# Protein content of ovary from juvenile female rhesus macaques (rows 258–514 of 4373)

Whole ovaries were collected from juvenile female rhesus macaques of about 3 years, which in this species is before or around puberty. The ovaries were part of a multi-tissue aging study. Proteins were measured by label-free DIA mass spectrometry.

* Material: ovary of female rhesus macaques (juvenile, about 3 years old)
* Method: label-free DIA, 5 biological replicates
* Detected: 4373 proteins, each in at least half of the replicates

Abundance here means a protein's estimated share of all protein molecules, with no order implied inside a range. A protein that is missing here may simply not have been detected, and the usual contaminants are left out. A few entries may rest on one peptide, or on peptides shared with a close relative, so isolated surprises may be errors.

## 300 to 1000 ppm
* A0A1D5Q656
* A0A1D5Q6M9
* A0A1D5QHH6
* A0A1D5QMG1
* A0A1D5QNS3
* A0A1D5QU34
* A0A1D5QW22
* A0A1D5QYM6
* A0A1D5R005
* A0A1D5R0K1
* A0A1D5R456
* A0A1D5R846
* A0A1D5R9P8
* A0A1D5RBE4
* A0A1D5RDJ3
* A0A1D5RIA2
* A0A1D5RIK8
* ACAT1 Acetyl-CoA acetyltransferase, mitochondrial
* AK3 Adenylate kinase 3
* AKR1C1 Aldo-keto reductase family 1 member C1
* AKR1E2 1,5-anhydro-D-fructose reductase
* APOE Apolipoprotein E
* ARF1 ADP-ribosylation factor
* CALM1 EF-hand calcium-binding domain-containing protein 11
* CAND1 Cullin associated and neddylation dissociated 1
* CCT3 T-complex protein 1 subunit gamma
* CCT8 T-complex protein 1 subunit theta
* CENPVL3 Centromere protein V like 3
* CFAP44 Cilia- and flagella-associated protein 44
* CLU Clusterin
* COL4A2 Collagen type IV alpha 2 chain
* COX2 Cytochrome c oxidase subunit 2
* CRYZL1 Quinone oxidoreductase-like protein 1
* CSTB Cystatin-B
* DDOST Dolichyl-diphosphooligosaccharide--protein glycosyltransferase 48 kDa subunit
* DDX1 ATP-dependent RNA helicase
* DECR1 2,4-dienoyl-CoA reductase [(3E)-enoyl-CoA-producing], mitochondrial
* DHX9 ATP-dependent RNA helicase A
* DIS3L2 DIS3-like exonuclease 2
* EGK_00344 Basement membrane-specific heparan sulfate proteoglycan core protein
* EGK_01867 Laminin subunit gamma-1
* EGK_03116 NADH-cytochrome b5 reductase
* EGK_03571 Alpha-1 type II collagen
* EGK_06100 Scaffold-attachment factor A2
* EGK_06509 Olfactomedin-like protein 1
* EGK_08760 Amine oxidase
* EGK_11809 Histidine-rich glycoprotein
* EGK_14307 Protein disulfide-isomerase
* EGK_16177 Fibrinogen gamma chain
* EGK_17229 Calnexin
* ELOA Large ribosomal subunit protein uL5
* EPB41L2 Band 4.1-like protein 2 isoform a
* ERP29 Endoplasmic reticulum resident protein 29
* F6QAX2 Tubulin beta chain
* F6RVK6
* F6TLV2
* F6VS17
* F6VZ47
* F6W4A3
* F7B4B7
* F7DHU9
* F7GF13
* FAU FAU ubiquitin like and ribosomal protein S30 fusion
* FBL Fibrillarin
* FLNB Filamin B
* GDI2 Rab GDP dissociation inhibitor
* GLO1 Lactoylglutathione lyase
* GNAI2 Guanine nucleotide-binding protein G(i) subunit alpha-2
* GPI Glucose-6-phosphate isomerase
* GPX1 Glutathione peroxidase
* H9H2Z1
* HADHA enoyl-CoA hydratase
* HNRNPDL Heterogeneous nuclear ribonucleoprotein D-like
* HSPCA Heat shock 90kDa protein 1, alpha
* I2CUW4
* I2CYD2
* ILF2 Interleukin enhancer-binding factor 2
* ITPRIP Inositol 1,4,5-trisphosphate receptor-interacting protein
* KATNAL2 Katanin p60 ATPase-containing subunit A-like 2
* KHSRP Far upstream element-binding protein 2
* KRT8 Keratin, type II cytoskeletal 8
* LMCD1 LIM and cysteine-rich domains protein 1
* LOC720791 Ribonuclease inhibitor
* LOC721200 Uncharacterized protein
* NACA Nascent polypeptide associated complex subunit alpha
* NACAD NAC alpha domain containing
* NASP Nuclear autoantigenic sperm protein
* NONO Non-POU domain-containing octamer-binding protein
* PADI6 Protein-arginine deiminase
* PPP2CB Serine/threonine-protein phosphatase
* PRDX3 Thioredoxin-dependent peroxide reductase, mitochondrial
* RAB35 Ras-related protein Rab-35
* RPL12 Large ribosomal subunit protein uL11
* RPL29 60S ribosomal protein L29
* RPL6 60S ribosomal protein L6
* SERPINA3 Alpha-1-antichymotrypsin
* SNRPD2 Small nuclear ribonucleoprotein Sm D2
* SOD2 Superoxide dismutase [Mn], mitochondrial
* SPTBN1 Spectrin beta chain
* SRSF1 Serine/arginine-rich splicing factor 1
* STIP1 Stress-induced-phosphoprotein 1
* STOML3 Stomatin like 3
* TF Serotransferrin
* TGFBI Transforming growth factor-beta-induced protein ig-h3
* TGM2 Protein-glutamine gamma-glutamyltransferase 2
* TLN1 Talin 1
* TRIM72 RNA-binding protein FUS
* TUFM Elongation factor Tu
* TXN Thioredoxin
* UCHL1 Ubiquitin carboxyl-terminal hydrolase
* VTN Vitronectin
* WDR1 WD repeat-containing protein 1
* XRCC6 X-ray repair cross-complementing protein 6
* YWHAB 14-3-3 protein beta/alpha
* YWHAG 14-3-3 protein gamma

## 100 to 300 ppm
* A0A059TER6 Microtubule-associated protein
* A0A1D5Q082
* A0A1D5Q088
* A0A1D5Q0B2
* A0A1D5Q7X4
* A0A1D5Q834
* A0A1D5Q8A5
* A0A1D5Q9M8
* A0A1D5QBE0
* A0A1D5QEU0
* A0A1D5QGP4
* A0A1D5QS47
* A0A1D5QT60
* A0A1D5QUH6
* A0A1D5QWN7
* A0A1D5QWZ3
* A0A1D5QX99
* A0A1D5QZ96
* A0A1D5R901
* A0A1D5RD58
* ACAA2 3-ketoacyl-CoA thiolase, mitochondrial
* ACO2 Aconitate hydratase, mitochondrial
* ACTN4 Actinin alpha 4
* ACTR3 Actin-related protein 3
* AK5 Adenylate kinase isoenzyme 5
* ALDH7A1 Alpha-aminoadipic semialdehyde dehydrogenase
* AMBP Protein AMBP
* ANXA1 Annexin
* ARPC4 Actin-related protein 2/3 complex subunit 4
* ATP1A1 Sodium/potassium-transporting ATPase subunit alpha
* ATP1A2 Sodium/potassium-transporting ATPase subunit alpha
* ATP5E ATP synthase F1 subunit epsilon
* BLVRA Biliverdin reductase A
* BLVRB Flavin reductase (NADPH)
* C10orf116 Adipose specific 2
* C9 Complement component C9
* CAVIN2 Caveolae associated protein 2
* CBX1 Chromobox 1
* CCT2 T-complex protein 1 subunit beta
* CCT4 T-complex protein 1 subunit delta
* CENPV Centromere protein V
* CEP290 Centrosomal protein of 290 kDa
* CFH Complement factor H
* CKB Creatine kinase B-type
* CNN1 Calponin
* COL15A1 Collagen alpha-1(XV) chain
* COL18A1 Collagen alpha-1(XVIII) chain isoform 2
* COL4A3 Collagen type IV alpha 3 chain
* COX5A Cytochrome c oxidase subunit 5A, mitochondrial
* CRIP1 Cysteine-rich protein 1
* CS Citrate synthase
* DAZAP1 Cold-inducible RNA-binding protein
* DLST Dihydrolipoyllysine-residue succinyltransferase component of 2-oxoglutarate dehydrogenase complex, mitochondrial
* DONSON ATP synthase peripheral stalk subunit OSCP, mitochondrial
* DPEP1 Dipeptidase
* DYNLRB1 Dynein light chain roadblock
* EGK_01892 Torsin-1A-interacting protein 1
* EGK_06282 Nucleoporin Nup160
* EGK_07457 UV excision repair protein RAD23
* EGK_08570 Dynein light chain
* EGK_08894 Beta-2-glycoprotein 1
* EGK_11969 Uncharacterized protein
* EGK_14818 Ribosomal protein
* EGK_16402 Zinc finger RNA-binding protein
* EGK_18625 Ig-like domain-containing protein
* EGK_19750 Prosaposin
* EGK_21102 Uncharacterized protein
* EHD1 EH domain-containing protein 1
* EIF5A Eukaryotic translation initiation factor 5A
* ELAVL1 ELAV-like protein
* EPHX1 Epoxide hydrolase
* F6QN95
* F6VWI4
* F6W4Z5
* F6XFK1
* F6ZCC4
* F7AG60
* F7BA07
* F7BS81
* F7EU16
* F7FFN3
* F7G304
* F7GXQ7
* F7HJS5
* FGA Fibrinogen alpha chain
* FUBP1 Far upstream element-binding protein 1
* GCN1 60S acidic ribosomal protein P0
* GNB1 G protein subunit beta 1
* H2AC20 Histone H2A
* HNRNPA0 Heterogeneous nuclear ribonucleoprotein A0
* HNRNPL Heteroous nuclear ribonucleoprotein L
* HP1BP3 Heterochromatin protein 1-binding protein 3
* I2CTI4
* ILF3 Interleukin enhancer binding factor 3
* ITGB1 Integrin beta
* LAMB2 Laminin subunit beta-2
* LANCL1 Glutathione S-transferase LANCL1
* LDHA L-lactate dehydrogenase
* LOC706087 40S ribosomal protein S12
* MATR3 Matrin-3
* MRGPRF Mas-related G-protein coupled receptor member F
* MYH10 Myosin-10
* MYH14 Myosin heavy chain 14
* MYO1C Unconventional myosin-Ic
* NID1 Nidogen-1
* NOP58 Nucleolar protein 58
* PAFAH1B3 Platelet-activating factor acetylhydrolase IB subunit alpha1
* PAPSS2 3'-phosphoadenosine 5'-phosphosulfate synthase 2
* PGM1 Phosphoglucomutase 1
* PRDX4 thioredoxin-dependent peroxiredoxin
* PRKCSH Glucosidase 2 subunit beta
* PRKDC DNA-dependent protein kinase catalytic subunit
* PRPF19 Pre-mRNA-processing factor 19
* RAB6A small monomeric GTPase
* RAB7A Ras-related protein Rab-7a
* RAC1 small monomeric GTPase
* RPL7 Large ribosomal subunit protein uL30
* RPL7A 60S ribosomal protein L7a
* RPN2 Dolichyl-diphosphooligosaccharide--protein glycosyltransferase subunit 2
* RPS13 Small ribosomal subunit protein uS15
* SAR1B small monomeric GTPase
* SELENOH Selenoprotein H
* SEPTIN9 Septin 9
* SERPINB9 Serpin B9
* SERPING1 Plasma protease C1 inhibitor
* SFPQ Splicing factor proline and glutamine rich
* SLC25A6 ADP/ATP translocase
* SND1 Staphylococcal nuclease domain-containing protein
* SNRPD3 Small nuclear ribonucleoprotein Sm D3
* SOD3 Superoxide dismutase [Cu-Zn]
* SPTAN1 Spectrin alpha chain, non-erythrocytic 1
* SRI Sorcin
* SRSF7 Serine and arginine rich splicing factor 7
* STK11 ATP synthase F(1) complex subunit delta, mitochondrial
* TNXB Tenascin XB
* TRIM28 Transcription intermediary factor 1-beta
* TUBA4A Tubulin alpha chain
* UQCRC1 Cytochrome b-c1 complex subunit 1, mitochondrial
* VDAC3 Non-selective voltage-gated ion channel VDAC3
* YWHAH 14-3-3 protein eta
* ZMYM4 Zinc finger MYM-type containing 4
* ZYX Zyxin